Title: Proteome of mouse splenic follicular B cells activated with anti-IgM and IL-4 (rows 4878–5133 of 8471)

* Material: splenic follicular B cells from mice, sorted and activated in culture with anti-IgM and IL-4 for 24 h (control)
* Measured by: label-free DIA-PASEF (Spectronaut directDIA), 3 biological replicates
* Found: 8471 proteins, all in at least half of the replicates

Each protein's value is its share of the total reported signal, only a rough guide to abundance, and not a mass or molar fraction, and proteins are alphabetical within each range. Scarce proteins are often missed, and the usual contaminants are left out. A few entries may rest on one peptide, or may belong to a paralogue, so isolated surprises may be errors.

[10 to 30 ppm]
* Aasdhppt
* Abca3
* Abcg1
* Accs
* Afg1l
* Ak6
* Alg1
* Ankrd27
* Anks1a
* Antkmt
* Ap3s1
* Arfgap3
* Atg4a
* Atp6v1g1
* Atpaf2
* Aven
* Bcl9l
* Bicral
* Bloc1s5
* Borcs7
* Bpnt2
* Btla
* C1galt1
* Cant1
* Card19
* Cbll1
* Ccdc9
* Ccny
* Cd55
* Cd82
* Cdca7
* Cdk19
* Cdyl2
* Cenpa
* Cep43
* Chchd4
* Chmp2a
* Chrac1
* Cnot6
* Cntrob
* Cpm
* Cradd
* Cryz
* Cryzl2
* Custos
* Daglb
* Ddah2
* Ddb2
* Ddx19a
* Ddx60
* Dennd6a
* Dipk1a
* Dlgap4
* Dnajc16
* Drosha
* Elp5
* Epc2
* Erc1
* Ercc6l
* Eri1
* F8a1
* Fam162a
* Fanci
* Fbxl15
* Fbxl6
* Fbxo11
* Fbxw7
* Fntb
* Foxk2
* Fpgs
* Fsaf1
* Gabarap
* Gadd45gip1
* Gamt
* Gna11
* Gnaq
* Golga7
* Golt1b
* Gpat3
* Gpr107
* Gpsm1
* Haus2
* Hip1
* Hivep1
* Hook1
* Iba57
* Ing5
* Ino80c
* Inpp4a
* Ints12
* Ireb2
* Irf9
* Itfg1
* Itga6
* Jade2
* Jmjd6
* Kat14
* Kat6b
* Kbtbd2
* Kdm5b
* Kmt2e
* L3mbtl3
* Lbh
* Lclat1
* Ldb1
* Lrrc14
* Lrrc8a
* Mad2l1
* Maea
* Man2b1
* Map1lc3b
* Map3k3
* Map3k7
* Mapk12
* Mcfd2
* Mcur1
* Med26
* Med9
* Mllt6
* Mmtag2
* Mob2
* Mrm1
* Mrpl20
* Mrpl4
* Mrps15
* Mrps24
* Mrps31
* Mrtfb
* Mtg1
* Mtmr9
* N4bp1
* Naaa
* Nadsyn1
* Ncapg
* Ncapg2
* Nckipsd
* Ndrg1
* Ndufaf3
* Nfkbib
* Nlrx1
* Nsun4
* Numb
* Nxn
* Ostc
* P2rx4
* Pacc1
* Paox
* Parl
* Patj
* Patz1
* Pcyox1l
* Pdxp
* Pecam1
* Pex11b
* Phf12
* Pigo
* Poc5
* Pole2
* Polr1h
* Praf2
* Prag1
* Prkce
* Prmt6
* Prpf18
* Ptar1
* Pten
* Ptk2
* Ptpn9
* Q5EBG8 (Uncharacterized protein C1orf50 homolog)
* Q91V76 (Ester hydrolase C11orf54 homolog)
* R3hdm4
* Rab11fip1
* Rab27a
* Rab2b
* Rabepk
* Rap2b
* Rmnd1
* Rnaseh2b
* Rnaset2a/Rnaset2b
* Rnf214
* Rnf7
* Rrm2b
* Rxrb
* Scaf1
* Serhl
* Setd1b
* Setd7
* Sgsh
* Sh3pxd2a
* Sharpin
* Shoc2
* Sil1
* Slc15a4
* Slc38a1
* Slc9a7
* Slmap
* Smpd2
* Snn
* Snx25
* Sp3
* Srebf2
* Stard5
* Sumo1
* Suox
* Supt7l
* Szrd1
* Tada2b
* Taf10
* Taf12
* Tank
* Taok1
* Taok2
* Tarbp2
* Tbc1d22b
* Tcf12
* Tdg
* Tefm
* Tgfb1
* Tgoln1
* Thbs1
* Timm17b
* Tlk1
* Tlk2
* Tlr7
* Tmem106b
* Tmem123
* Tmem131
* Tmem263
* Tnk2
* Tomm6
* Traf6
* Trip10
* Trip4
* Trit1
* Trpc4ap
* Tspan13
* Ttc1
* Ttc33
* Tti2
* Twsg1
* Ubn1
* Uqcc1
* Urgcp
* Vps37a
* Vps72
* Wdtc1
* Yif1b
* Zap70
* Zcchc4
* Zdhhc17
* Zfx
* Znf281
* Znf654
* Znf687
* Zng1
* Zwint